== Protein abundance in whole wild-type Arabidopsis thaliana Col-0 seedlings grown at 22 °C [1-236 of 3786] ==

Whole 11-day-old seedlings of the Arabidopsis reference accession Col-0, grown at a normal temperature of 22 °C, were ground and their total protein extracted in SDS buffer. They served as the wild-type control in a study of the thylakoid FtsH protease mutants var1 and var2 under cold stress.

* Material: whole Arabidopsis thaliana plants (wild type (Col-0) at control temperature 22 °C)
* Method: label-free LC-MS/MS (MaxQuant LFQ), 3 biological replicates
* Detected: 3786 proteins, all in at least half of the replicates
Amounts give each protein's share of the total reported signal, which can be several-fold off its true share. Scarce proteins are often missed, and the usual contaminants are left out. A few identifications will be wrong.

Ribulose bisphosphate carboxylase small subunit 1A, chloroplastic (RBCS-1A): 2.4%; Ribulose bisphosphate carboxylase large chain (rbcL): 2.3%; Ribulose bisphosphate carboxylase/oxygenase activase, chloroplastic (RCA): 1.3%; Ribulose bisphosphate carboxylase small subunit 2B, chloroplastic (RBCS-2B/RBCS-3B): 1.3%; Chlorophyll a-b binding protein, chloroplastic (LHB1B2): 1.1%; Chlorophyll a-b binding protein, chloroplastic (LHB1B1): 1%; Oxygen-evolving enhancer protein 1-1, chloroplastic (PSBO1): 1%; ATP synthase subunit beta, chloroplastic (atpB): 1%; Photosystem II protein D1 (psbA): 0.86%; Phosphoglycerate kinase 1, chloroplastic (PGK1): 0.84%; Glyceraldehyde-3-phosphate dehydrogenase GAPA1, chloroplastic (GAPA1): 0.78%; Fructose-bisphosphate aldolase 2, chloroplastic (FBA2): 0.77%; Beta-glucosidase 23 (BGLU23): 0.7%; Photosystem II CP47 reaction center protein (psbB): 0.66%; Photosystem I reaction center subunit II-1, chloroplastic (psaD1): 0.65%; Beta carbonic anhydrase 2, chloroplastic (BCA2): 0.6%.
Photosystem II CP43 reaction center protein (psbC): 0.59%; Elongation factor Tu, chloroplastic (TUFA): 0.56%; Glyceraldehyde-3-phosphate dehydrogenase GAPB, chloroplastic (GAPB): 0.55%; Elongation factor 1-alpha 2 (A2/A4/A3/…): 0.54%; Glyceraldehyde-3-phosphate dehydrogenase GAPC1, cytosolic (GAPC1): 0.53%; Beta carbonic anhydrase 1, chloroplastic (BCA1): 0.53%; Photosystem I reaction center subunit N, chloroplastic (PSAN): 0.52%; Chlorophyll a-b binding protein 2.2, chloroplastic (LHCB2.2/LHCB2.1/LHCB2.4): 0.5%; Large ribosomal subunit protein eL33z (RPL35AB/RPL35AD): 0.47%; Photosystem I reaction center subunit III, chloroplastic (PSAF): 0.46%; Small ribosomal subunit protein uS5y/uS5u/uS5v (RPS2B/RPS2A): 0.46%; Malate dehydrogenase 1, cytoplasmic (MDH1): 0.45%; Chlorophyll a-b binding protein 3, chloroplastic (LHCB3): 0.44%; Photosystem I P700 chlorophyll a apoprotein A2 (psaB): 0.42%; Photosystem I P700 chlorophyll a apoprotein A1 (psaA): 0.42%; Photosystem I iron-sulfur center (psaC): 0.39%.
Transketolase-1, chloroplastic (TKL-1): 0.39%; ATP synthase gamma chain 1, chloroplastic (ATPC1): 0.38%; Glutamine synthetase, chloroplastic/mitochondrial (GLN2): 0.37%; ADP,ATP carrier protein 1, mitochondrial (AAC1): 0.37%; 5-methyltetrahydropteroyltriglutamate--homocysteine methyltransferase 1 (MS1): 0.37%; Chlorophyll a-b binding protein CP29.2, chloroplastic (LHCB4.2): 0.37%; Catalase-2 (CAT2): 0.35%; Chloroplast stem-loop binding protein of 41 kDa a, chloroplastic (CSP41A): 0.34%; Glutamate--glyoxylate aminotransferase 1 (GGAT1): 0.34%; Oxygen-evolving enhancer protein 2-1, chloroplastic (PSBP1): 0.34%; Large ribosomal subunit protein eL15z (RPL15A/RPL15B): 0.33%; ATP synthase subunit alpha, mitochondrial (ATPA): 0.33%; Bifunctional enolase 2/transcriptional activator (ENO2): 0.32%; Serine hydroxymethyltransferase 1, mitochondrial (SHM1): 0.32%; Photosystem II D2 protein (psbD): 0.31%; Oxygen-evolving enhancer protein 3-1, chloroplastic (PSBQ1): 0.31%.
L-ascorbate peroxidase 1, cytosolic (APX1): 0.31%; Glycolate oxidase 1 (GLO1): 0.29%; Non-specific lipid-transfer protein 1 (LTP1): 0.29%; Cytochrome f (petA): 0.29%; 20 kDa chaperonin, chloroplastic (CPN20): 0.28%; Photosystem I reaction center subunit IV B, chloroplastic (PSAE2): 0.28%; Adenosylhomocysteinase 1 (SAHH1): 0.27%; Chloroplast stem-loop binding protein of 41 kDa b, chloroplastic (CSP41B): 0.27%; Glyceraldehyde-3-phosphate dehydrogenase GAPA2, chloroplastic (GAPA2): 0.26%; Transcription initiation factor TFIID subunit 4 (TAF4): 0.26%; Aminomethyltransferase, mitochondrial (GDCST): 0.26%; Heat shock 70 kDa protein 1 (HSP70-1): 0.25%; PYK10-binding protein 1 (PBP1): 0.25%; Germin-like protein subfamily 3 member 3 (GER3): 0.25%; Triosephosphate isomerase, chloroplastic (TIM): 0.25%; ATP synthase subunit b, chloroplastic (atpF): 0.24%.
Cytochrome b6-f complex iron-sulfur subunit, chloroplastic (petC): 0.23%; Peroxidase 22 (PER22): 0.23%; Peroxiredoxin-2E, chloroplastic (PRXIIE): 0.23%; Glycine dehydrogenase (decarboxylating) 1, mitochondrial (GLDP1): 0.23%; Photosystem II 10 kDa polypeptide, chloroplastic (PSBR): 0.23%; Chlorophyll a-b binding protein CP29.1, chloroplastic (LHCB4.1): 0.22%; Phosphoribulokinase, chloroplastic (At1g32060): 0.22%; Phosphoglycerate kinase 3, cytosolic (PGK3): 0.22%; Glutathione S-transferase F9 (GSTF9): 0.22%; Small ribosomal subunit protein uS4z (RPS9B): 0.21%; S-adenosylmethionine synthase 1 (SAM1): 0.21%; Photosystem II 22 kDa protein, chloroplastic (PSBS): 0.21%; Photosystem I chlorophyll a/b-binding protein 3-1, chloroplastic (LHCA3): 0.2%; Fructose-bisphosphate aldolase 8, cytosolic (FBA8): 0.2%; Chaperone protein ClpC1, chloroplastic (CLPC1): 0.2%; Sedoheptulose-1,7-bisphosphatase, chloroplastic (At3g55800): 0.2%.
Small ribosomal subunit protein uS17z (RPS11A): 0.2%; Superoxide dismutase [Fe] 1, chloroplastic (FSD1): 0.2%; Chlorophyll a-b binding protein CP26, chloroplastic (LHCB5): 0.19%; Non-specific lipid-transfer protein 5 (LTP5): 0.19%; Peptidyl-prolyl cis-trans isomerase CYP20-3, chloroplastic (CYP20-3): 0.19%; Actin-2 (ACT2/ACT8): 0.19%; Serine--glyoxylate aminotransferase (AGT1): 0.19%; Large ribosomal subunit protein uL6z/uL6y (RPL9B): 0.18%; Nodulin-related protein 2 (At1g13930): 0.18%; Catalase-3 (CAT3): 0.18%; Cytosolic isocitrate dehydrogenase [NADP] (CICDH): 0.18%; Beta carbonic anhydrase 4 (BCA4): 0.18%; Chlorophyll a-b binding protein, chloroplastic (LHCB6): 0.18%; Large ribosomal subunit protein eL20y (RPL18AB): 0.18%; Small ribosomal subunit protein uS7z (RPS5A): 0.18%; GTP-binding nuclear protein Ran-1 (RAN1/RAN3/RAN2): 0.18%.
Chaperonin 60 subunit beta 1, chloroplastic (CPN60B1): 0.17%; Large ribosomal subunit protein uL11z (RPL12A/RPL12B): 0.17%; Large ribosomal subunit protein uL4z (RPL4A): 0.17%; 14-3-3-like protein GF14 chi (GRF1): 0.17%; Peptidyl-prolyl cis-trans isomerase CYP18-4 (CYP18-4): 0.17%; Photosystem I reaction center subunit XI, chloroplastic (PSAL): 0.17%; Probable histone H2A.2 (At3g20670): 0.16%; F17H15.1/F17H15.1 (At2g25970): 0.16%; ATP-dependent Clp protease proteolytic subunit 4, chloroplastic (CLPP4): 0.16%; Small ribosomal subunit protein uS13z/uS13y/uS13x (RPS18A): 0.16%; AT4G23670 protein (At4g23670): 0.16%; Fructose-bisphosphate aldolase 1, chloroplastic (FBA1): 0.16%; Myrosinase 1 (TGG1): 0.16%; Peroxidase 32 (PER32): 0.16%; Geranylgeranyl diphosphate reductase, chloroplastic (CHLP): 0.16%; Glycine-rich protein 3 short isoform (GRP3S): 0.16%.
ADP,ATP carrier protein 2, mitochondrial (AAC2): 0.16%; Large ribosomal subunit protein eL27y (RPL27B): 0.16%; Profilin-1 (PRF1): 0.15%; Glutathione S-transferase U19 (GSTU19): 0.15%; Aquaporin TIP1-2 (TIP1-2): 0.15%; Large ribosomal subunit protein eL34z (RPL34A): 0.15%; Elongation factor 2 (LOS1): 0.15%; Large ribosomal subunit protein eL13z (RPL13B): 0.15%; Eukaryotic translation initiation factor 5A-2 (ELF5A-2): 0.15%; Photosystem I chlorophyll a/b-binding protein 2, chloroplastic (LHCA2): 0.15%; Large ribosomal subunit protein uL2z (RPL8A): 0.15%; Small ribosomal subunit protein eS4z (RPS4A/RPS4B): 0.15%; Glycerate dehydrogenase HPR, peroxisomal (HPR): 0.15%; Ferredoxin--NADP reductase, leaf isozyme 2, chloroplastic (LFNR2): 0.15%; Small ribosomal subunit protein uS14z/uS14y/uS14x (RPS29A): 0.14%; Ketol-acid reductoisomerase, chloroplastic (At3g58610): 0.14%.
Histone H4 (At1g07660): 0.14%; Fructose-1,6-bisphosphatase 1, chloroplastic (CFBP1): 0.14%; Ubiquitin-ribosomal protein eS31y fusion protein (RPS27AB/RPS27AA): 0.14%; Small ribosomal subunit protein uS11y (RPS14B): 0.14%; Large ribosomal subunit protein uL3z (ARP1): 0.14%; Tubulin alpha-4 chain (TUBA4/TUBA2): 0.14%; Large ribosomal subunit protein bL12cx (RPL12C/RPL12A): 0.13%; Large ribosomal subunit protein uL18z (RPL5A): 0.13%; Small ribosomal subunit protein uS10z/uS10x (RPS20A): 0.13%; 2,3-bisphosphoglycerate-independent phosphoglycerate mutase 1 (PGM1): 0.13%; Heat shock 70 kDa protein 6, chloroplastic (HSP70-6): 0.13%; Small ribosomal subunit protein uS3c (rps3): 0.13%; Annexin D1 (ANN1): 0.13%; Large ribosomal subunit protein eL18x (RPL18C): 0.13%; Histone H3.1 (HTR2/At1g13370/At5g65350/…): 0.13%; Triosephosphate isomerase, cytosolic (CTIMC): 0.13%.
Large ribosomal subunit protein uL23y (RPL23AB/RPL23AA): 0.13%; Oxygen-evolving enhancer protein 3-2, chloroplastic (PSBQ2): 0.13%; Small ribosomal subunit protein uS9x (RPS16C): 0.13%; Large ribosomal subunit protein eL8y (RPL7AB): 0.13%; Large ribosomal subunit protein uL15y (RPL27AB): 0.13%; Small ribosomal subunit protein eS19z (RPS19A): 0.12%; Mitochondrial dicarboxylate/tricarboxylate transporter DTC (DTC): 0.12%; Eukaryotic aspartyl protease family protein (SAP2): 0.12%; Ferredoxin-dependent glutamate synthase 1, chloroplastic/mitochondrial (GLU1): 0.12%; Elongation factor 1-beta 2 (At5g19510): 0.12%; Large ribosomal subunit protein uL2cz/uL2cy (rpl2-A): 0.12%; ATP synthase subunit beta-1, mitochondrial (At5g08670/At5g08690/At5g08680): 0.12%; Glutamate-1-semialdehyde 2,1-aminomutase 2, chloroplastic (GSA2): 0.12%; Small ribosomal subunit protein uS2z (RPSaA): 0.12%; Large ribosomal subunit protein eL21x/eL21w (RPL21E/RPL21A): 0.11%; Glutathione S-transferase F8, chloroplastic (GSTF8): 0.11%.
Fasciclin-like arabinogalactan protein 13 (FLA13): 0.11%; Photosystem I reaction center subunit IV A, chloroplastic (PSAE1): 0.11%; RNA-binding protein CP29B, chloroplastic (CP29B): 0.11%; Small ribosomal subunit protein RACK1z (RACK1A): 0.11%; Small ribosomal subunit protein eS1z (RPS3AA): 0.11%; Actin-7 (ACT7): 0.11%; Small ribosomal subunit protein uS3x (RPS3C): 0.11%; Glycine cleavage system H protein 3, mitochondrial (GDH3): 0.11%; AT5g35440/MOK9_2 (NOT10): 0.11%; Tubulin beta-3 chain (TUBB3/TUBB2): 0.11%; Eukaryotic initiation factor 4A-2 (TIF4A-2): 0.11%; Large ribosomal subunit protein uL5y/uL5x/uL5w (RPL11B/RPL11A): 0.11%; Heat shock protein 90-2 (HSP90-2): 0.11%; Histidine--tRNA ligase, chloroplastic/mitochondrial (At3g46100): 0.11%; Nucleoside diphosphate kinase III, chloroplastic/mitochondrial (NDPK3/NDK4): 0.11%; Chaperonin CPN60, mitochondrial (CPN60): 0.11%.
Aquaporin PIP2-1 (PIP2-1): 0.11%; Thylakoid soluble phosphoprotein (F13I12.120): 0.11%; Large ribosomal subunit protein uL16x (RPL10C): 0.1%; Small ribosomal subunit protein eS6y (RPS6B): 0.1%; Large ribosomal subunit protein uL13y (RPL13AB): 0.1%; Large ribosomal subunit protein uL5c (RPL5): 0.1%; Small ribosomal subunit protein uS19c (rps19): 0.1%; Protein CURVATURE THYLAKOID 1B, chloroplastic (CURT1B): 0.1%; Small ribosomal subunit protein eS24y (RPS24B): 0.1%; Glycine-rich RNA-binding protein 7 (RBG7): 0.099%; Large ribosomal subunit protein P3y (RPP3B): 0.099%; Elongation factor G, chloroplastic (CPEFG): 0.099%; Dehydrin HIRD11 (HIRD11): 0.099%; Cysteine synthase 1 (OASA1): 0.099%; Translationally-controlled tumor protein 1 (TCTP1): 0.099%; Mitochondrial outer membrane protein porin 1 (VDAC1): 0.099%.
GDP-mannose 3,5-epimerase (At5g28840): 0.099%; Large ribosomal subunit protein eL32z (RPL32A): 0.098%; Peptidyl-prolyl cis-trans isomerase CYP18-3 (CYP18-3): 0.098%; Large ribosomal subunit protein uL14x/uL14z/uL14y (RPL23A): 0.098%; Thiohydroximate-O-sulfate sulfur/sulfate-lyase (nitrile-forming) NSP1 (NSP1): 0.097%; Malate dehydrogenase, chloroplastic (At3g47520): 0.097%; Histone H2B.10 (At5g22880): 0.097%; Mitochondrial phosphate carrier protein 3, mitochondrial (MPT3): 0.097%; Small ribosomal subunit protein eS17y (RPS17B/RPS17D/RPS17A/…): 0.096%; Small ribosomal subunit protein eS25w (RPS25E/RPS25A): 0.096%; Alcohol dehydrogenase class-P (ADH1): 0.096%; Large ribosomal subunit protein eL42z/eL42y (RPL36AA): 0.096%; Large ribosomal subunit protein eL30y (RPL30B): 0.096%; Serine hydroxymethyltransferase 4 (SHM4): 0.095%; Glycine-rich RNA-binding protein 8 (RBG8): 0.095%; AT4g32260/F10M6_100 (PDE334): 0.094%.
S-adenosylmethionine synthase 4 (METK4): 0.094%; Large ribosomal subunit protein eL28y (RPL28C): 0.094%; Oxalate--CoA ligase (AAE3): 0.094%; MLP-like protein 34 (MLP34): 0.094%; Chaperonin 60 subunit alpha 1, chloroplastic (CPN60A1): 0.093%; Large ribosomal subunit protein uL29z (RPL35A): 0.093%; Large ribosomal subunit protein uL30y (RPL7B): 0.092%; Lectin-like protein LEC (LEC): 0.091%; V-type proton ATPase catalytic subunit A (VHA-A): 0.091%; Probable elongation factor 1-gamma 2 (At1g57720): 0.09%; Large ribosomal subunit protein uL16z (RPL10A): 0.088%; Non-classical arabinogalactan protein 31 (AGP31): 0.088%; Thiamine thiazole synthase, chloroplastic (THI1): 0.088%; Lipoamide acyltransferase component of branched-chain alpha-keto acid dehydrogenase complex, mitochondrial (BCE2): 0.087%; Malate dehydrogenase 1, mitochondrial (At1g53240): 0.087%; RGG repeats nuclear RNA binding protein C (RGGC): 0.087%.
Plastid-lipid-associated protein 6, chloroplastic (PAP6): 0.086%; 14-3-3-like protein GF14 epsilon (GRF10): 0.086%; Glutathione S-transferase F2 (GSTF2/GSTF3): 0.086%; Large ribosomal subunit protein uL4c (RPL4): 0.086%; 2-Cys peroxiredoxin BAS1, chloroplastic (BAS1): 0.086%; Pyrophosphate-energized vacuolar membrane proton pump 1 (AVP1): 0.086%; Large ribosomal subunit protein eL30x (RPL30C/RPL30A): 0.085%; Nascent polypeptide-associated complex subunit alpha-like protein 3 (At5g13850): 0.085%; V-type proton ATPase subunit c5 (VHA-c5/VHA-c3/VHA-c1/…): 0.085%; ACT domain-containing protein ACR11 (ACR11): 0.085%; Nucleoside diphosphate kinase 1 (NDK1): 0.085%; Large ribosomal subunit protein uL1z (RPL10AA): 0.085%.

The most abundant proteins are those of photosynthesis: both Rubisco subunits and Rubisco activase, light-harvesting chlorophyll a/b-binding proteins, photosystem I and II subunits, chloroplast ATP synthase and Calvin–Benson cycle enzymes. Photorespiratory enzymes such as glycolate oxidase, glutamate–glyoxylate aminotransferase, serine hydroxymethyltransferase and catalase also rank high. BGLU23, the beta-glucosidase that fills the ER bodies of seedlings, is among the top proteins.